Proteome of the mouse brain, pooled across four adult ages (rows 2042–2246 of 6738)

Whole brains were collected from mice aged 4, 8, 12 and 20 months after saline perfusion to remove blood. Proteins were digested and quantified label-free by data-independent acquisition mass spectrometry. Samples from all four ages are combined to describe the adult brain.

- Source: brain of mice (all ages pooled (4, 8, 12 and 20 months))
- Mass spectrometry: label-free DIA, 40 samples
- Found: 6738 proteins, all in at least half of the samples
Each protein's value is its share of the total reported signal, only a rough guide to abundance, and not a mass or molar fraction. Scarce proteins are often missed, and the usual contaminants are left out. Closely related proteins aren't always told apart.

| gene | protein name | share (ppm) | seen in |
| --- | --- | --- | --- |
| Tagln2 | Transgelin-2 | 47 | 40/40 |
| Cept1 | Choline/ethanolaminephosphotransferase 1 | 47 | 40/40 |
| Tmem9b | Transmembrane protein 9B | 47 | 40/40 |
| Actn2 | Alpha-actinin-2 | 47 | 40/40 |
| Mtfr1l | Mitochondrial fission regulator 1-like | 47 | 40/40 |
| Lamtor5 | Ragulator complex protein LAMTOR5 | 47 | 40/40 |
| Preb | Guanine nucleotide-exchange factor SEC12 | 46 | 40/40 |
| Surf6 | Surfeit locus protein 6 | 46 | 40/40 |
| Galk1 | Galactokinase | 46 | 40/40 |
| Wdr47 | WD repeat-containing protein 47 | 46 | 40/40 |
| Bag6 | Large proline-rich protein BAG6 | 46 | 40/40 |
| Pkp4 | Plakophilin-4 | 46 | 40/40 |
| Nrxn2 | Neurexin-2 | 46 | 40/40 |
| Dgkh | Diacylglycerol kinase eta | 46 | 40/40 |
| D430041D05Rik | RIKEN cDNA D430041D05 gene | 46 | 40/40 |
| Etf1 | Eukaryotic peptide chain release factor subunit 1 | 46 | 40/40 |
| Aamdc | Mth938 domain-containing protein | 46 | 40/40 |
| Znf706 | Zinc finger protein 706 | 46 | 40/40 |
| Gga3 | ADP-ribosylation factor-binding protein GGA3 | 46 | 40/40 |
| Timm8b | Mitochondrial import inner membrane translocase subunit Tim8 B | 46 | 40/40 |
| Vps52 | Vacuolar protein sorting-associated protein 52 homolog | 46 | 40/40 |
| Acad8 | Isobutyryl-CoA dehydrogenase, mitochondrial | 46 | 40/40 |
| Adam11 | Disintegrin and metalloproteinase domain-containing protein 11 | 46 | 40/40 |
| Eml2 | Echinoderm microtubule-associated protein-like 2 | 46 | 40/40 |
| Eif4g1 | Eukaryotic translation initiation factor 4 gamma 1 | 46 | 40/40 |
| Nudt2 | Bis(5'-nucleosyl)-tetraphosphatase [asymmetrical] | 46 | 40/40 |
| Macf1 | Microtubule-actin cross-linking factor 1, isoforms 1/2/3/4 | 46 | 40/40 |
| Timm44 | Mitochondrial import inner membrane translocase subunit TIM44 | 46 | 40/40 |
| Cacna1b | Voltage-dependent N-type calcium channel subunit alpha-1B | 46 | 40/40 |
| Eml1 | Echinoderm microtubule-associated protein-like 1 | 46 | 40/40 |
| Adcyap1r1 | Pituitary adenylate cyclase-activating polypeptide type I receptor | 46 | 40/40 |
| Rps6ka4 | Ribosomal protein S6 kinase alpha-4 | 46 | 40/40 |
| Rnf14 | E3 ubiquitin-protein ligase RNF14 | 46 | 40/40 |
| Eif2s2 | Eukaryotic translation initiation factor 2 subunit 2 | 46 | 40/40 |
| Bola2 | BolA-like protein 2 | 46 | 40/40 |
| Synj2bp | Synaptojanin-2-binding protein | 46 | 40/40 |
| Safb | Scaffold attachment factor B1 | 46 | 40/40 |
| Csad | Cysteine sulfinic acid decarboxylase | 46 | 40/40 |
| Celf1 | CUGBP Elav-like family member 1 | 46 | 40/40 |
| Adam10 | Disintegrin and metalloproteinase domain-containing protein 10 | 46 | 40/40 |
| Ids | Iduronate 2-sulfatase | 46 | 40/40 |
| Fbxo41 | F-box only protein 41 | 46 | 40/40 |
| Them6 | Protein THEM6 | 45 | 40/40 |
| Eif3k | Eukaryotic translation initiation factor 3 subunit K | 45 | 40/40 |
| Adcy9 | Adenylate cyclase type 9 | 45 | 40/40 |
| Rab3gap2 | Rab3 GTPase-activating protein non-catalytic subunit | 45 | 40/40 |
| Asl | Argininosuccinate lyase | 45 | 40/40 |
| Sec24c | Sec24-related gene family, member C (S. cerevisiae) | 45 | 40/40 |
| Lsm3 | U6 snRNA-associated Sm-like protein LSm3 | 45 | 40/40 |
| Slc27a4 | Long-chain fatty acid transport protein 4 | 45 | 40/40 |
| Ssbp1 | Single-stranded DNA-binding protein, mitochondrial | 45 | 40/40 |
| Ube3a | Ubiquitin-protein ligase E3A | 45 | 40/40 |
| Prkcd | Protein kinase C delta type | 45 | 40/40 |
| Arhgap44 | Rho GTPase-activating protein 44 | 45 | 40/40 |
| S100a1 | Protein S100-A1 | 45 | 40/40 |
| Lsm4 | U6 snRNA-associated Sm-like protein LSm4 | 45 | 40/40 |
| Acox1 | Peroxisomal acyl-coenzyme A oxidase 1 | 45 | 40/40 |
| Tanc2 | Protein TANC2 | 45 | 40/40 |
| Erp44 | Endoplasmic reticulum resident protein 44 | 45 | 40/40 |
| Srrm2 | Serine/arginine repetitive matrix protein 2 | 45 | 40/40 |
| Ubfd1 | Ubiquitin domain-containing protein UBFD1 | 45 | 40/40 |
| Sf1 | Splicing factor 1 | 45 | 40/40 |
| Mtss2 | Protein MTSS 2 | 45 | 40/40 |
| Nit1 | Deaminated glutathione amidase | 44 | 40/40 |
| Tpm4 | Tropomyosin alpha-4 chain | 44 | 40/40 |
| Pmpcb | Mitochondrial-processing peptidase subunit beta | 44 | 40/40 |
| Ccny | Cyclin-Y | 44 | 40/40 |
| Agpat4 | 1-acyl-sn-glycerol-3-phosphate acyltransferase delta | 44 | 40/40 |
| Rapgef2 | Rap guanine nucleotide exchange factor 2 | 44 | 40/40 |
| Arfgef2 | Brefeldin A-inhibited guanine nucleotide-exchange protein 2 | 44 | 40/40 |
| Rap1gap2 | Rap1 GTPase-activating protein 2 | 44 | 40/40 |
| Aldh1b1 | Aldehyde dehydrogenase X, mitochondrial | 44 | 40/40 |
| Dgkb | Diacylglycerol kinase beta | 44 | 40/40 |
| Tnpo2 | Transportin-2 | 44 | 40/40 |
| Coro7 | Coronin-7 | 44 | 40/40 |
| Cnr1 | Cannabinoid receptor 1 | 44 | 40/40 |
| Rbbp4 | Histone-binding protein RBBP4 | 44 | 40/40 |
| Acsl1 | Long-chain-fatty-acid--CoA ligase 1 | 44 | 40/40 |
| Tln1 | Talin-1 | 44 | 40/40 |
| Shank2 | SH3 and multiple ankyrin repeat domains protein 2 | 44 | 40/40 |
| Coasy | Bifunctional coenzyme A synthase | 44 | 40/40 |
| Nadk2 | NAD kinase 2, mitochondrial | 44 | 40/40 |
| Prkdc | DNA-dependent protein kinase catalytic subunit | 44 | 40/40 |
| Gnpda1 | Glucosamine-6-phosphate deaminase 1 | 44 | 40/40 |
| Smu1 | WD40 repeat-containing protein SMU1 | 44 | 40/40 |
| Mfn1 | Mitofusin-1 | 43 | 40/40 |
| Timm29 | Mitochondrial import inner membrane translocase subunit Tim29 | 43 | 40/40 |
| Prmt5 | Protein arginine N-methyltransferase 5 | 43 | 40/40 |
| Sec13 | Protein SEC13 homolog | 43 | 40/40 |
| Cryl1 | Lambda-crystallin homolog | 43 | 40/40 |
| Rabif | Guanine nucleotide exchange factor MSS4 | 43 | 40/40 |
| Drg2 | Developmentally-regulated GTP-binding protein 2 | 43 | 40/40 |
| Slc25a46 | Mitochondrial outer membrane protein SLC25A46 | 43 | 40/40 |
| Usp46 | Ubiquitin carboxyl-terminal hydrolase 46 | 43 | 40/40 |
| Irgq | Immunity-related GTPase family Q protein | 43 | 40/40 |
| Pfdn6 | Prefoldin subunit 6 | 43 | 40/40 |
| Mark2 | Serine/threonine-protein kinase MARK2 | 43 | 40/40 |
| Rbp1 | Retinol-binding protein 1 | 43 | 40/40 |
| Rnmt | mRNA cap guanine-N(7) methyltransferase | 43 | 40/40 |
| Nqo1 | NAD(P)H dehydrogenase [quinone] 1 | 43 | 40/40 |
| Fbxl20 | F-box/LRR-repeat protein 20 | 43 | 40/40 |
| Elavl2 | ELAV-like protein 2 | 43 | 40/40 |
| Tiprl | TIP41-like protein | 43 | 40/40 |
| Rdh14 | Retinol dehydrogenase 14 | 43 | 40/40 |
| Lrpap1 | Alpha-2-macroglobulin receptor-associated protein | 43 | 40/40 |
| Ergic1 | Endoplasmic reticulum-Golgi intermediate compartment protein 1 | 43 | 40/40 |
| Arsb | Arylsulfatase B | 43 | 40/40 |
| Smdt1 | Essential MCU regulator, mitochondrial | 43 | 40/40 |
| Gfus | GDP-L-fucose synthase | 43 | 40/40 |
| Eif3c | Eukaryotic translation initiation factor 3 subunit C | 43 | 40/40 |
| Pef1 | Peflin | 43 | 40/40 |
| Anln | Anillin | 43 | 40/40 |
| Fermt2 | Fermitin family homolog 2 | 43 | 40/40 |
| Farsb | Phenylalanine--tRNA ligase beta subunit | 43 | 40/40 |
| Cdc42ep4 | Cdc42 effector protein 4 | 42 | 40/40 |
| Anxa2 | Annexin A2 | 42 | 40/40 |
| Pmpca | Mitochondrial-processing peptidase subunit alpha | 42 | 40/40 |
| Eif3i | Eukaryotic translation initiation factor 3 subunit I | 42 | 40/40 |
| Carmil2 | Capping protein, Arp2/3 and myosin-I linker protein 2 | 42 | 40/40 |
| Pvalb | Parvalbumin alpha | 42 | 40/40 |
| Tmed10 | Transmembrane emp24 domain-containing protein 10 | 42 | 40/40 |
| Tomm7 | Mitochondrial import receptor subunit TOM7 homolog | 42 | 40/40 |
| Mras | Ras-related protein M-Ras | 42 | 40/40 |
| Nck2 | Cytoplasmic protein NCK2 | 42 | 40/40 |
| Dlgap1 | Disks large-associated protein 1 | 42 | 40/40 |
| Gfm1 | Elongation factor G, mitochondrial | 42 | 40/40 |
| Snrnp200 | U5 small nuclear ribonucleoprotein 200 kDa helicase | 42 | 40/40 |
| Gatd1 | Glutamine amidotransferase-like class 1 domain-containing protein 1 | 42 | 40/40 |
| Aplp1 | Amyloid beta precursor like protein 1 | 42 | 40/40 |
| Impdh2 | Inosine-5'-monophosphate dehydrogenase 2 | 42 | 40/40 |
| Copz1 | Coatomer subunit zeta-1 | 42 | 40/40 |
| Tnpo3 | Transportin-3 | 42 | 40/40 |
| Cstf2 | Cleavage stimulation factor subunit 2 | 42 | 40/40 |
| Cars1 | Cysteine--tRNA ligase, cytoplasmic | 42 | 40/40 |
| Ap1s1 | AP-1 complex subunit sigma-1A | 42 | 40/40 |
| Plaa | Phospholipase A-2-activating protein | 42 | 40/40 |
| Eif4g2 | Eukaryotic translation initiation factor 4 gamma 2 | 42 | 40/40 |
| Tjp1 | Tight junction protein 1 | 42 | 40/40 |
| Vgf | Neurosecretory protein VGF | 42 | 40/40 |
| Thrap3 | Thyroid hormone receptor-associated protein 3 | 42 | 40/40 |
| Ppp6c | Serine/threonine-protein phosphatase 6 catalytic subunit | 42 | 40/40 |
| Vps4a | Vacuolar protein sorting-associated protein 4A | 42 | 40/40 |
| Tbc1d15 | TBC1 domain family member 15 | 42 | 40/40 |
| Lmtk3 | Serine/threonine-protein kinase LMTK3 | 42 | 40/40 |
| Msra | Mitochondrial peptide methionine sulfoxide reductase | 42 | 40/40 |
| Snrpc | U1 small nuclear ribonucleoprotein C | 42 | 40/40 |
| Pepd | Xaa-Pro dipeptidase | 42 | 40/40 |
| Hnrnph3 | Heterogeneous nuclear ribonucleoprotein H3 | 42 | 40/40 |
| Cirbp | Cold-inducible RNA-binding protein | 42 | 40/40 |
| Chchd4 | Mitochondrial intermembrane space import and assembly protein 40 | 42 | 40/40 |
| Stx6 | Syntaxin-6 | 42 | 40/40 |
| Brsk2 | Serine/threonine-protein kinase BRSK2 | 41 | 40/40 |
| Sec61b | Protein transport protein Sec61 subunit beta | 41 | 40/40 |
| Ap3s1 | AP-3 complex subunit sigma-1 | 41 | 40/40 |
| Tmem109 | Voltage-gated monoatomic cation channel TMEM109 | 41 | 40/40 |
| Dhrs4 | Dehydrogenase/reductase SDR family member 4 | 41 | 40/40 |
| Cacnb3 | Voltage-dependent L-type calcium channel subunit beta-3 | 41 | 40/40 |
| Kcnq2 | Potassium voltage-gated channel subfamily KQT member 2 | 41 | 40/40 |
| Rnps1 | RNA-binding protein with serine-rich domain 1 | 41 | 40/40 |
| Gtf2i | General transcription factor II-I | 41 | 40/40 |
| Klc2 | Kinesin light chain 2 | 41 | 40/40 |
| Mtor | Serine/threonine-protein kinase mTOR | 41 | 40/40 |
| Magi2 | Membrane-associated guanylate kinase, WW and PDZ domain-containing protein 2 | 41 | 40/40 |
| Enoph1 | Enolase-phosphatase E1 | 41 | 40/40 |
| Hspg2 | Basement membrane-specific heparan sulfate proteoglycan core protein | 41 | 40/40 |
| Supv3l1 | ATP-dependent RNA helicase SUPV3L1, mitochondrial | 41 | 40/40 |
| Pfdn4 | Prefoldin subunit 4 | 41 | 40/40 |
| Htt | Huntingtin | 41 | 40/40 |
| Sar1a | Small COPII coat GTPase SAR1A | 41 | 40/40 |
| Manf | Mesencephalic astrocyte-derived neurotrophic factor | 41 | 40/40 |
| Tmem163 | Transmembrane protein 163 | 41 | 40/40 |
| Astn1 | Astrotactin-1 | 41 | 40/40 |
| Cacng2 | Voltage-dependent calcium channel gamma-2 subunit | 41 | 40/40 |
| Bicd2 | Protein bicaudal D homolog 2 | 41 | 40/40 |
| Hnrnpf | Heterogeneous nuclear ribonucleoprotein F | 41 | 40/40 |
| Pgm3 | Phosphoacetylglucosamine mutase | 41 | 40/40 |
| Clint1 | Clathrin interactor 1 | 41 | 40/40 |
| Epha4 | Ephrin type-A receptor 4 | 41 | 40/40 |
| Ccdc177 | Coiled-coil domain-containing protein 177 | 41 | 40/40 |
| Fam98b | Protein FAM98B | 41 | 40/40 |
| Prrc2c | Protein PRRC2C | 41 | 40/40 |
| Exoc7 | Exocyst complex component 7 | 41 | 40/40 |
| Usp7 | Ubiquitin carboxyl-terminal hydrolase 7 | 41 | 40/40 |
| Lnpk | Endoplasmic reticulum junction formation protein lunapark | 41 | 40/40 |
| Pes1 | Pescadillo homolog | 41 | 39/40 |
| Lars1 | Leucine--tRNA ligase, cytoplasmic | 41 | 40/40 |
| Nampt | Nicotinamide phosphoribosyltransferase | 41 | 40/40 |
| Reep1 | Receptor expression-enhancing protein 1 | 41 | 40/40 |
| Nudcd3 | NudC domain-containing protein 3 | 41 | 40/40 |
| Pitpnm2 | Membrane-associated phosphatidylinositol transfer protein 2 | 41 | 40/40 |
| Lrrc4b | Leucine-rich repeat-containing protein 4B | 41 | 40/40 |
| Raly | RNA-binding protein Raly | 41 | 40/40 |
| Cul5 | Cullin-5 | 41 | 40/40 |
| Tagln | Transgelin | 41 | 40/40 |
| Serinc1 | Serine incorporator 1 | 41 | 40/40 |
| Slc25a51 | Mitochondrial nicotinamide adenine dinucleotide transporter SLC25A51 | 40 | 40/40 |
| Ppfia2 | Liprin-alpha-2 | 40 | 40/40 |
| Cisd3 | CDGSH iron-sulfur domain-containing protein 3, mitochondrial | 40 | 40/40 |
| Chp1 | Calcineurin B homologous protein 1 | 40 | 40/40 |
| Gpsm1 | G-protein-signaling modulator 1 | 40 | 40/40 |
| Cacna1a | Voltage-dependent P/Q-type calcium channel subunit alpha-1A | 40 | 40/40 |
| Snrpd1 | Small nuclear ribonucleoprotein Sm D1 | 40 | 40/40 |
| Agfg1 | Arf-GAP domain and FG repeat-containing protein 1 | 40 | 40/40 |
| Surf1 | Surfeit locus protein 1 | 40 | 40/40 |
| Rftn2 | Raftlin-2 | 40 | 40/40 |